## WDR6 – tRNA (34-2'-O)-methyltransferase regulator WDR6, Homo sapiens (entries 1 to 206 of 413)

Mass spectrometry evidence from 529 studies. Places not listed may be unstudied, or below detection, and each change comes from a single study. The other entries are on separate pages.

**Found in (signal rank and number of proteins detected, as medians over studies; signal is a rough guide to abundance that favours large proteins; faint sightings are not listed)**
* JeKo-1 cells | no. 630 of 5500 (1 study)
* D283 Med cells | no. 980 of 9600 (1 study)
* brain organoids (Homo sapiens with Oropouche virus) | no. 1100 of 5200 (1 study)
* MDA-MB-231-LM2 cells | no. 1200 of 5600 (1 study)
* 293T cells | no. 1500 of 5400 (2 studies, 700 to 2300)
* hTERT RPE-1 cells | no. 1800 of 7100 (3 studies, 1300 to 3100)
* 1321N1 cells | no. 2200 of 11000 (1 study)
* Flp-In 293 cells | no. 1900 of 7700 (1 study)
* skeletal muscle fibers | no. 1200 of 3200 (1 study)
* LM2 cells | no. 1900 of 7400 (1 study)
* TIG-3 cells | no. 1900 of 6700 (1 study)
* low-grade serous ovarian cancer cells | no. 1400 of 3400 (1 study)
* A1847 cells | no. 1600 of 4400 (1 study)
* glioblastoma stem cells | no. 1400 of 3400 (1 study)
* MFM223 and MDA-MB-231 cells | no. 2000 of 6900 (1 study)
* MDA-MB-468 cells | no. 1900 of 6200 (4 studies, 1300 to 2400)
* HFFF-TERT fibroblasts (Homo sapiens with human cytomegalovirus) | no. 1900 of 5800 (1 study)
* memory T cells | no. 1900 of 5500 (1 study)
* endothelial cells | no. 1600 of 4300 (1 study)
* OECM-1 cells | no. 2100 of 6700 (1 study)
* SCC13 cells | no. 1700 of 4400 (1 study)
* OV81.2 cells | no. 2200 of 7200 (1 study)
* HEK293T cells | no. 2000 of 5700 (34 studies, middle half 1600 to 2900)
* glioma stem cells | no. 2200 of 7000 (3 studies, 2100 to 5900)
* EGI-1 cells | no. 2000 of 5800 (1 study)
* 293T cells (Homo sapiens with Severe acute respiratory syndrome coronavirus 2) | no. 2300 of 7600 (1 study)
* HUVEC-CS cells | no. 2000 of 5900 (1 study)
* SK-MEL-28 cells | no. 2800 of 11000 (1 study)
* skin fibroblasts | no. 1900 of 4900 (4 studies, 1300 to 5800)
* SK-BR-3 cells | no. 2100 of 5600 (1 study)
* PSN1 cells | no. 2600 of 8900 (1 study)
* Flp-In T-REx 293 cells | no. 2700 of 8300 (1 study)
* K029A cells | no. 2300 of 6300 (1 study)
* T-REx-293 cells | no. 2500 of 7100 (2 studies, 2000 to 3000)
* HCCLM3 cells | no. 2200 of 5800 (1 study)
* trophectoderm-like cells | no. 2800 of 8600 (1 study)
* naive T cells | no. 2200 of 5400 (1 study)
* N/TERT keratinocytes | no. 2000 of 4700 (1 study)
* HL-60 cells | no. 2200 of 5400 (3 studies, 2100 to 2500)
* NCI-H1568 cells | no. 2500 of 7200 (1 study)
* LS180 cells | no. 3200 of 11000 (1 study)
* NCI-H660 cells | no. 2900 of 9500 (1 study)
* PC-3 cells | no. 2500 of 6900 (7 studies, 740 to 5300)
* triple-negative breast cancer cells | no. 1500 of 2300 (1 study)
* cervical squamous cell carcinoma cells | no. 2500 of 6300 (1 study)
* 1BR3-hTERT cells | no. 2700 of 7400 (1 study)
* lymphoma cell lines | no. 2900 of 9100 (1 study)
* kidney tubular epithelial cells | no. 3000 of 9200 (1 study)
* JJN-3 cells | no. 2900 of 8400 (1 study)
* OVCAR-8 cells | no. 2500 of 6300 (2 studies)
* NCI-H838 cells | no. 1800 of 3100 (1 study)
* QBI-293 cells | no. 2700 of 7000 (1 study)
* meibomian gland carcinoma cells | no. 1900 of 3800 (1 study)
* cultured cancer cells | no. 2900 of 8300 (1 study)
* IMR-90 cells | no. 2700 of 7500 (1 study)
* UM-UC-3 cells | no. 2300 of 5200 (1 study)
* LM3 cells | no. 2300 of 5300 (1 study)
* colorectal cancer organoids | no. 2600 of 6300 (2 studies, 2500 to 2600)
* BT-549 cells | no. 2700 of 7000 (3 studies, 2600 to 3100)
* LNCaP cells | no. 2600 of 6300 (4 studies, 1600 to 4200)
* RKO cells | no. 2600 of 6500 (6 studies, 1600 to 3200)
* HEK293 cells | no. 2700 of 7000 (33 studies, middle half 2100 to 3600)
* Huh7 xenograft tumor (Homo sapiens with Mus musculus) | no. 2200 of 4400 (1 study)
* BLM cells | no. 2900 of 7700 (1 study)
* SaOS-2 cells | no. 2800 of 7000 (1 study)
* NCI-H1975 cells | no. 2900 of 7900 (1 study)
* IGROV1 cells | no. 2400 of 5200 (1 study)
* HT-1080 cells | no. 2400 of 5000 (5 studies, 1900 to 2900)
* Calu-3 cells | no. 2900 of 7400 (2 studies, 1700 to 4000)
* SK-MEL-147 cells | no. 3000 of 8000 (1 study)
* ovarian clear cell carcinoma cells | no. 2600 of 6100 (1 study)
* SW1990 cells | no. 2800 of 7000 (1 study)
* pancreatic stellate cells | no. 2200 of 4200 (1 study)
* Hep3B2.1-7 cells | no. 2700 of 6600 (1 study)
* CaOV3 cells | no. 2400 of 5000 (1 study)
* OVSAHO cells | no. 2400 of 5000 (1 study)
* mesangial cells | no. 2800 of 6800 (1 study)
* A375R cells | no. 2600 of 5600 (1 study)
* stem cell-derived cerebral organoids | no. 2500 of 5600 (1 study)
* H460 cells | no. 2800 of 6500 (1 study)
* Huh7 cells (Homo sapiens with Severe acute respiratory syndrome coronavirus 2) | no. 3000 of 7600 (1 study)
* U2OS cells | no. 2800 of 6600 (13 studies, middle half 2100 to 3700)
* NT2-D1 cells | no. 2400 of 4800 (1 study)
* ES-2 cells | no. 2400 of 4800 (1 study)
* A2780 cells | no. 3000 of 7300 (3 studies, 2700 to 3200)
* SK-MEL-2 cells | no. 2800 of 6600 (1 study)
* head and neck squamous cell carcinoma tumor | no. 3400 of 9200 (1 study)
* U937 cells | no. 2800 of 6400 (3 studies, 2100 to 2800)
* HAP1 cells | no. 3000 of 7100 (9 studies, middle half 2600 to 3200)
* induced pluripotent stem cells | no. 3100 of 7800 (12 studies, middle half 2900 to 3600)
* lentoid bodies | no. 3300 of 8700 (1 study)
* tumor pericytes | no. 2700 of 5600 (1 study)
* dermal lymphatic endothelial cells | no. 2400 of 4600 (1 study)
* brain microvascular endothelial cells | no. 2500 of 4900 (5 studies, 2200 to 4400)
* HEK293 Flp-In cells | no. 3300 of 8400 (1 study)
* SH-SY5Y cells | no. 3100 of 7500 (10 studies, middle half 2800 to 3800)
* BxPC-3 cells | no. 2100 of 3400 (2 studies)
* EA.hy926 cells | no. 3200 of 7900 (2 studies, 3100 to 3300)
* BJ-5ta cells | no. 2900 of 6400 (1 study)
* U1 cells (Homo sapiens with Human immunodeficiency virus 1) | no. 2900 of 6400 (1 study)
* urothelial tumoroids | no. 2200 of 3800 (1 study)
* neural stem cells | no. 3300 of 8400 (2 studies, 2700 to 3900)
* ALL-SIL cells | no. 2100 of 3300 (1 study)
* AsPC-1 cells | no. 3000 of 6700 (1 study)
* OCI-AML2 cells | no. 2400 of 4400 (1 study)
* H9 embryonic stem cells | no. 2500 of 4600 (1 study)
* foreskin fibroblasts | no. 3100 of 7200 (1 study)
* iPSC-derived neurons | no. 3200 of 7500 (4 studies, 560 to 4600)
* MDA-MB-231 cells | no. 2700 of 5300 (22 studies, middle half 2300 to 3000)
* iPSC-derived cardiac cells | no. 3100 of 6800 (1 study)
* OV231 cells | no. 3100 of 7200 (1 study)
* A375 cells | no. 2900 of 6200 (10 studies, middle half 2100 to 3700)
* SNU-423 cells | no. 3000 of 6600 (1 study)
* AGS cells | no. 2700 of 5300 (3 studies, 2500 to 3500)
* CD8+ T cells | no. 2000 of 2900 (1 study)
* MEG-01 cells | no. 3200 of 7300 (2 studies, 2800 to 3500)
* MIA PaCa-2 cells | no. 3000 of 6500 (4 studies, 1700 to 3900)
* melanoma cells | no. 3200 of 7400 (1 study)
* Ewing sarcoma cells | no. 3200 of 7300 (1 study)
* PEER cells | no. 2200 of 3400 (1 study)
* limbal epithelial stem cells | no. 2400 of 4100 (1 study)
* NIH:OVCAR-3 cells | no. 2600 of 4900 (1 study)
* NCI-H929 cells | no. 3500 of 8500 (1 study)
* SUM159PT cells | no. 2800 of 5600 (5 studies, 1700 to 4700)
* U251 cells | no. 3100 of 6600 (2 studies, 2600 to 3600)
* liver sinusoidal endothelial cells | no. 3100 of 6800 (1 study)
* NB1 cells | no. 3500 of 8300 (2 studies, 3400 to 3600)
* COR-L24 cells | no. 3500 of 8500 (1 study)
* embryonic stem cells | no. 3300 of 7200 (5 studies, 2700 to 4700)
* MO3.13 cells | no. 2200 of 3200 (1 study)
* K562 cells | no. 3000 of 6000 (20 studies, middle half 2500 to 3500)
* monocyte-derived mature dendritic cells | no. 2400 of 3800 (1 study)
* DU145 cells | no. 3000 of 6200 (2 studies, 2600 to 3500)
* OPM-2 cells | no. 3500 of 8100 (1 study)
* HCT116 cells | no. 3200 of 6700 (19 studies, middle half 2600 to 3600)
* MCF10A cells | no. 3300 of 7300 (4 studies, 1800 to 4800)
* Panc 10.05 cells | no. 2900 of 5500 (1 study)
* mesenchymal stem cells | no. 3200 of 6900 (2 studies, 3000 to 3500)
* LOUCY cells | no. 2400 of 3600 (1 study)
* HPAC cells | no. 3100 of 6100 (1 study)
* iPSC-derived astrocytes (Homo sapiens with JC polyomavirus) | no. 3400 of 7600 (1 study)
* SEM cells | no. 3600 of 8100 (1 study)
* T47D cells | no. 3100 of 6200 (2 studies, 2400 to 3800)
* LP-1 cells | no. 3600 of 8100 (1 study)
* QH cells | no. 2400 of 3500 (1 study)
* MRC-5 cells | no. 2400 of 3500 (1 study)
* HFF-1 cells | no. 3400 of 7200 (2 studies, 3100 to 3700)
* OCI-Ly1 cells | no. 3600 of 7900 (1 study)
* KYSE-270 cells | no. 3600 of 8300 (1 study)
* pheochromocytoma cells | no. 2400 of 3600 (1 study)
* CHME3 cells | no. 2500 of 3800 (1 study)
* gingival fibroblasts (Homo sapiens with Human alphaherpesvirus 1) | no. 2900 of 5200 (1 study)
* SCaBER cells | no. 3000 of 5400 (1 study)
* mature monocyte-derived dendritic cells (Homo sapiens with human herpesvirus 1) | no. 2500 of 3800 (1 study)
* SK-OV-3 cells | no. 2800 of 4900 (1 study)
* 22Rv1 cells | no. 3300 of 6700 (3 studies, 2700 to 4000)
* monocyte-derived mature dendritic cells (Homo sapiens with Human alphaherpesvirus 1) | no. 2500 of 3900 (1 study)
* liver | no. 2800 of 4900 (2 studies, 2700 to 3000)
* induced neurons | no. 3500 of 7600 (3 studies, 3100 to 5000)
* LPS141 cells | no. 3300 of 6600 (1 study)
* GP2d cells | no. 3200 of 6200 (1 study)
* iPSC-derived macrophages | no. 3900 of 9100 (1 study)
* CD4+ T cells | no. 3600 of 7700 (2 studies, 2800 to 4400)
* SW1463 cells | no. 3800 of 8600 (1 study)
* SW480 cells | no. 3600 of 7900 (5 studies, 3200 to 4300)
* KM12 cells | no. 3400 of 6700 (1 study)
* pancreatic cancer cells | no. 3400 of 7000 (2 studies, 2800 to 4000)
* HBEC3-KT cells | no. 2800 of 4600 (1 study)
* placenta barrier model | no. 3400 of 7000 (1 study)
* Merkel cell carcinoma xenograft tumor (Homo sapiens with Mus musculus) | no. 4300 of 11000 (1 study)
* cholangiocytes | no. 3600 of 7500 (1 study)
* TEX cells | no. 3400 of 6800 (1 study)
* CCRF-CEM cells | no. 2500 of 3600 (1 study)
* cultured breast cell line | no. 3500 of 6900 (1 study)
* umbilical vein endothelial cells | no. 3200 of 5900 (3 studies, 2900 to 3500)
* AC16 cells | no. 3400 of 6500 (2 studies, 3100 to 3600)
* cortical organoids | no. 3300 of 6100 (1 study)
* HEK293A cells | no. 2800 of 4400 (1 study)
* LS174T cells | no. 3300 of 6000 (1 study)
* bladder cancer cell lines | no. 2900 of 4900 (1 study)
* OVCAR-3 cells | no. 3900 of 8700 (2 studies, 3800 to 4100)
* glioblastoma cells | no. 3900 of 8700 (2 studies, 3900 to 4000)
* HMC3 cells | no. 3800 of 8100 (2 studies, 2400 to 5200)
* choroid plexus organoids | no. 3400 of 6300 (1 study)
* HEK293T cells (Homo sapiens with Severe acute respiratory syndrome coronavirus 2) | no. 3100 of 5200 (1 study)
* aortic smooth muscle cells | no. 3100 of 5300 (1 study)
* dental pulp stem cells | no. 2800 of 4400 (1 study)
* keratinocytes | no. 2800 of 4200 (1 study)
* LS1034 cells | no. 3800 of 7900 (1 study)
* NALM-6 cells | no. 3900 of 8100 (1 study)
* HFFF2 cells | no. 3500 of 6700 (1 study)
* AML cells | no. 3400 of 6200 (2 studies, 2200 to 4600)
* ARPE-19 cells | no. 3900 of 8300 (1 study)
* blood outgrowth endothelial cells | no. 3900 of 8300 (1 study)
* Hs 578T cells | no. 3200 of 5600 (2 studies, 3100 to 3300)
* THP-1 cells | no. 3200 of 5600 (8 studies, middle half 2700 to 3500)
* HUVEC | no. 3700 of 7500 (4 studies, 2600 to 4100)
* bronchial epithelial cells (Homo sapiens with Severe acute respiratory syndrome coronavirus 2) | no. 3200 of 5400 (1 study)
* Caco-2 cells (Homo sapiens with Severe acute respiratory syndrome coronavirus 2) | no. 3700 of 7400 (1 study)
* embryoid bodies | no. 3700 of 7200 (1 study)
* Caco-2 cells | no. 3600 of 7100 (2 studies, 3600 to 3700)
* hepatic stellate cells | no. 3500 of 6400 (1 study)
* lung microvascular endothelial cells | no. 2900 of 4600 (1 study)
* DLD-1 cells | no. 3500 of 6600 (5 studies, 1700 to 3800)
* MelJuSo cells | no. 3500 of 6700 (1 study)
* T24 cells | no. 3800 of 7700 (2 studies, 3400 to 4300)